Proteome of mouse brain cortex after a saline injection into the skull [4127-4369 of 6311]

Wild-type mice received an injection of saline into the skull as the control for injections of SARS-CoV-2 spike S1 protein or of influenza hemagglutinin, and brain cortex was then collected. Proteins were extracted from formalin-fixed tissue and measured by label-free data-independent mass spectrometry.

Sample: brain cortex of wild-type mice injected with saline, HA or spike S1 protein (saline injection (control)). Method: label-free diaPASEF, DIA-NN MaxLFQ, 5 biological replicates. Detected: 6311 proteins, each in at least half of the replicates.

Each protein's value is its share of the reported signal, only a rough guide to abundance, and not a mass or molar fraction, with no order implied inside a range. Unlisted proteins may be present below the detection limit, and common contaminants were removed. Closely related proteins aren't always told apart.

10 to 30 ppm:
symbol,description
2410002F23Rik,RIKEN cDNA 2410002F23 gene
Abhd17a,Alpha/beta hydrolase domain-containing protein 17A
Adcy1,Adenylate cyclase type 1
Adhfe1,"Hydroxyacid-oxoacid transhydrogenase, mitochondrial"
Adsl,Adenylosuccinate lyase
Akap1,"A-kinase anchor protein 1, mitochondrial"
Amot,Angiomotin
Ankmy2,Ankyrin repeat and MYND domain-containing protein 2
Ap3s2,AP-3 complex subunit sigma-2
Arid1b,AT-rich interactive domain-containing protein 1B
Armh3,Armadillo-like helical domain-containing protein 3
As3mt,Arsenite methyltransferase
Atl3,Atlastin-3
Atn1,Atrophin-1
AW551984,Expressed sequence AW551984
Bcam,Basal cell adhesion molecule
Bcl11b,B-cell lymphoma/leukemia 11B
Bloc1s3,Biogenesis of lysosome-related organelles complex 1 subunit 3
Borcs6,BLOC-1-related complex subunit 6
Brd7,Bromodomain-containing protein 7
Bub3,Mitotic checkpoint protein BUB3
C2cd4c,C2 calcium-dependent domain-containing protein 4C
Cacng3,Voltage-dependent calcium channel gamma-3 subunit
Casp6,Caspase-6
Cav1,Caveolin-1
Ccpg1,Cell cycle progression protein 1
Cdc16,Cell division cycle protein 16 homolog
Cdk18,Cyclin-dependent kinase 18
Cdk9,Cyclin-dependent kinase 9
Cep250,Centrosome-associated protein CEP250
Cfap44,Cilia- and flagella-associated protein 44
Chmp5,Charged multivesicular body protein 5
Chrm1,Muscarinic acetylcholine receptor M1
Clcn3,H(+)/Cl(-) exchange transporter 3
Cmbl,Carboxymethylenebutenolidase homolog
Cmtr1,Cap-specific mRNA (nucleoside-2'-O-)-methyltransferase 1
Cnot10,CCR4-NOT transcription complex subunit 10
Coa6,Cytochrome c oxidase assembly factor 6 homolog
Cog1,Conserved oligomeric Golgi complex subunit 1
Cog2,Conserved oligomeric Golgi complex subunit 2
Cog7,Conserved oligomeric Golgi complex subunit 7
Cog8,Conserved oligomeric Golgi complex subunit 8
Commd5,COMM domain-containing protein 5
Cpox,"Oxygen-dependent coproporphyrinogen-III oxidase, mitochondrial"
Cpsf7,Cleavage and polyadenylation specificity factor subunit 7
Cpt1c,Palmitoyl thioesterase CPT1C
Crat,Carnitine O-acetyltransferase
Crbn,Protein cereblon
Csf1,Macrophage colony-stimulating factor 1
Ctdp1,RNA polymerase II subunit A C-terminal domain phosphatase
Ctsl,Procathepsin L
Cul4a,Cullin-4A
Dcaf6,DDB1- and CUL4-associated factor 6
Dda1,DET1- and DDB1-associated protein 1
Ddhd1,Phospholipase DDHD1
Ddi2,Protein DDI1 homolog 2
Ddx46,Probable ATP-dependent RNA helicase DDX46
Dennd11,DENN domain-containing protein 11
Depdc5,GATOR1 complex protein DEPDC5
Dmxl1,DmX-like protein 1
Dnajc16,DnaJ homolog subfamily C member 16
Dner,Delta and Notch-like epidermal growth factor-related receptor
Dpf1,Zinc finger protein neuro-d4
Drg1,Developmentally-regulated GTP-binding protein 1
Eif2b3,"Eukaryotic translation initiation factor 2B, subunit 3"
Eif2s3x,"Eukaryotic translation initiation factor 2 subunit 3, X-linked"
Eif6,Eukaryotic translation initiation factor 6
Entpd1,Ectonucleoside triphosphate diphosphohydrolase 1
Epb41,Protein 4.1
Ephb2,Ephrin type-B receptor 2
Erlin1,Erlin-1
Esam,Endothelial cell-selective adhesion molecule
Fbll1,RNA 2'-O-methyltransferase FBLL1
Fbxo7,F-box only protein 7
Frmd4a,FERM domain-containing protein 4A
Frmpd4,FERM and PDZ domain-containing protein 4
Gab1,GRB2-associated-binding protein 1
Galt,Galactose-1-phosphate uridylyltransferase
Gapvd1,GTPase-activating protein and VPS9 domain-containing protein 1
Gatad2a,Transcriptional repressor p66 alpha
Ggps1,Geranylgeranyl pyrophosphate synthase
Gnb4,Guanine nucleotide-binding protein subunit beta-4
Gsg1l,Germ cell-specific gene 1-like protein
Gtf2f1,General transcription factor IIF subunit 1
Hcn1,Potassium/sodium hyperpolarization-activated cyclic nucleotide-gated channel 1
Hook1,Protein Hook homolog 1
Ica1,Islet cell autoantigen 1
Il1rapl1,Interleukin-1 receptor accessory protein-like 1
Impdh1,Inosine-5'-monophosphate dehydrogenase 1
Inpp5a,Inositol polyphosphate-5-phosphatase A
Islr,Immunoglobulin superfamily containing leucine-rich repeat protein
Itga7,Integrin alpha-7
Itm2c,Integral membrane protein 2C
Itpk1,Inositol-tetrakisphosphate 1-kinase
Jam2,Junctional adhesion molecule B
Jup,Junction plakoglobin
Kcnq5,Potassium voltage-gated channel subfamily KQT member 5
Klhdc7a,Kelch domain-containing protein 7A
Lactb2,Endoribonuclease LACTB2
Larp7,La-related protein 7
Lingo2,Leucine-rich repeat and immunoglobulin-like domain-containing nogo receptor-interacting protein 2
Lonrf2,LON peptidase N-terminal domain and ring finger 2
Lrfn1,Leucine-rich repeat and fibronectin type III domain-containing protein 1
Lrsam1,E3 ubiquitin-protein ligase LRSAM1
Lurap1,Leucine rich adaptor protein 1
Mafg,Transcription factor MafG
Map3k13,Mitogen-activated protein kinase kinase kinase 13
Max,Protein max
Mb21d2,Nucleotidyltransferase MB21D2
Mcee,"Methylmalonyl-CoA epimerase, mitochondrial"
Med11,Mediator of RNA polymerase II transcription subunit 11
Mettl26,Methyltransferase-like 26
Mib2,E3 ubiquitin-protein ligase MIB2
Mpdu1,Mannose-P-dolichol utilization defect 1 protein
Mrps18c,Small ribosomal subunit protein bS18m
Mrps7,Small ribosomal subunit protein uS7m
Mtap,S-methyl-5'-thioadenosine phosphorylase
Myh8/Myh4/Myh1,Myosin-8
Myl11,Myosin regulatory light chain 11
Myo9a,Unconventional myosin-IXa
Myt1l,Myelin transcription factor 1-like protein
Naa38,"N-alpha-acetyltransferase 38, NatC auxiliary subunit"
Nat8l,N-acetylaspartate synthetase
Ncbp2,Nuclear cap-binding protein subunit 2
Ncor2,Nuclear receptor corepressor 2
Ndufaf8,NADH dehydrogenase [ubiquinone] 1 alpha subcomplex assembly factor 8
Nit2,Omega-amidase NIT2
Nos1,Nitric oxide synthase 1
Npl,N-acetylneuraminate lyase
Nsg1,Neuronal vesicle trafficking-associated protein 1
Nt5dc3,5'-nucleotidase domain-containing protein 3
Osbpl9,Oxysterol-binding protein-related protein 9
Oscp1,Protein OSCP1
Pank4,4'-phosphopantetheine phosphatase
Panx2,Pannexin-2
Pde12,"2',5'-phosphodiesterase 12"
Pde4dip,Myomegalin
Pdyn,Proenkephalin-B
Pgs1,"CDP-diacylglycerol--glycerol-3-phosphate 3-phosphatidyltransferase, mitochondrial"
Phc2,Polyhomeotic-like protein 2
Phf14,PHD finger protein 14
Phf2,Lysine-specific demethylase PHF2
Phf3,PHD finger protein 3
Pitpnb,Phosphatidylinositol transfer protein beta isoform
Plekhg5,Pleckstrin homology domain-containing family G member 5
Pnkp,Bifunctional polynucleotide phosphatase/kinase
Pnpt1,"Polyribonucleotide nucleotidyltransferase 1, mitochondrial"
Ppie,Peptidyl-prolyl cis-trans isomerase E
Ppp1r10,Serine/threonine-protein phosphatase 1 regulatory subunit 10
Ppp1r14a,Protein phosphatase 1 regulatory subunit 14A
Ppp1r16b,Protein phosphatase 1 regulatory inhibitor subunit 16B
Ppp2r2c,Serine/threonine-protein phosphatase 2A 55 kDa regulatory subunit B gamma isoform
Prkab1,5'-AMP-activated protein kinase subunit beta-1
Prmt1,Protein arginine N-methyltransferase 1
Psmd10,26S proteasome non-ATPase regulatory subunit 10
Ptgr3,Prostaglandin reductase-3
Ptpmt1,Phosphatidylglycerophosphatase and protein-tyrosine phosphatase 1
Ptprk,Receptor-type tyrosine-protein phosphatase kappa
Puf60,Poly(U)-binding-splicing factor PUF60
Pym1,Partner of Y14 and mago
Q6PIU9,Uncharacterized protein FLJ45252 homolog
Q922M7,Ashwin
Q9D7E4,UPF0449 protein C19orf25 homolog
Rad21,Double-strand-break repair protein rad21 homolog
Rad50,DNA repair protein RAD50
Ralb,Ras-related protein Ral-B
Rars2,"Probable arginine--tRNA ligase, mitochondrial"
Rasgef1a,"RasGEF domain family, member 1A"
Rbl2,Retinoblastoma-like protein 2
Rbm33,RNA-binding protein 33
Rbm5,RNA-binding protein 5
Rell2,RELT-like protein 2
Retreg2,Reticulophagy regulator 2
Rhot2,Mitochondrial Rho GTPase 2
Rlbp1,Retinaldehyde-binding protein 1
Rmnd1,Required for meiotic nuclear division protein 1 homolog
Rnf25,E3 ubiquitin-protein ligase RNF25
Rnf34,E3 ubiquitin-protein ligase RNF34
Rpl36,Large ribosomal subunit protein eL36
Rps6kb1,Ribosomal protein S6 kinase beta-1
Samd4b,Protein Smaug homolog 2
Sars2,"Serine--tRNA ligase, mitochondrial"
Scfd1,Sec1 family domain-containing protein 1
Sec13,Protein SEC13 homolog
Sgf29,SAGA-associated factor 29
Skic8,Superkiller complex protein 8
Slc12a6,Solute carrier family 12 member 6
Slc13a5,Na(+)/citrate cotransporter
Slc25a31,ADP/ATP translocase 4
Slc6a9,Sodium- and chloride-dependent glycine transporter 1
Slc7a5,Large neutral amino acids transporter small subunit 1
Slitrk2,SLIT and NTRK-like protein 2
Snrpe,Small nuclear ribonucleoprotein E
Snx17,Sorting nexin-17
Snx30,Sorting nexin-30
Snx32,Sorting nexin-32
Sox5,Transcription factor SOX-5
Speg,Striated muscle-specific serine/threonine-protein kinase
Spry2,Protein sprouty homolog 2
Srpk1,SRSF protein kinase 1
Stam2,Signal transducing adapter molecule 2
Stard8,StAR-related lipid transfer protein 8
Stk11,Serine/threonine-protein kinase STK11
Stt3a,Dolichyl-diphosphooligosaccharide--protein glycosyltransferase subunit STT3A
Supt5h,Transcription elongation factor SPT5
Supv3l1,"ATP-dependent RNA helicase SUPV3L1, mitochondrial"
Surf1,Surfeit locus protein 1
Susd4,Sushi domain-containing protein 4
Tamalin,General receptor for phosphoinositides 1-associated scaffold protein
Tamm41,"Phosphatidate cytidylyltransferase, mitochondrial"
Tdrp,Testis development-related protein
Tm9sf3,Transmembrane 9 superfamily member 3
Tmco1,Calcium load-activated calcium channel
Tmed7,Transmembrane p24-trafficking protein 7
Tmem201,Transmembrane protein 201
Tomm40l,Mitochondrial import receptor subunit TOM40B
Tpbgl,Trophoblast glycoprotein-like
Trak2,"Trafficking protein, kinesin-binding 2"
Trappc10,Trafficking protein particle complex subunit 10
Trip4,Activating signal cointegrator 1
Trir,Telomerase RNA component interacting RNase
Ttc9c,Tetratricopeptide repeat protein 9C
Uba5,Ubiquitin-like modifier-activating enzyme 5
Ube2v2,Ubiquitin-conjugating enzyme E2 variant 2
Ublcp1,Ubiquitin-like domain-containing CTD phosphatase 1
Ubr1,E3 ubiquitin-protein ligase UBR1
Ubr7,Putative E3 ubiquitin-protein ligase UBR7
Ufl1,E3 UFM1-protein ligase 1
Usp19,Ubiquitin carboxyl-terminal hydrolase 19
Usp24,Ubiquitin carboxyl-terminal hydrolase 24
Vps41,Vacuolar protein sorting-associated protein 41 homolog
Vstm2b,V-set and transmembrane domain-containing protein 2B
Washc4,WASH complex subunit 4
Wdr18,WD repeat-containing protein 18
Wwp1,NEDD4-like E3 ubiquitin-protein ligase WWP1
Yars2,"Tyrosine--tRNA ligase, mitochondrial"
Yy1,Transcriptional repressor protein YY1
Zbtb8os,Protein archease
Zc3hc1,Zinc finger C3HC-type protein 1
Zcchc18,Zinc finger CCHC domain-containing protein 18
Zfyve19,Abscission/NoCut checkpoint regulator
Znf703,Zinc finger protein 703
Zswim8,Zinc finger SWIM domain-containing protein 8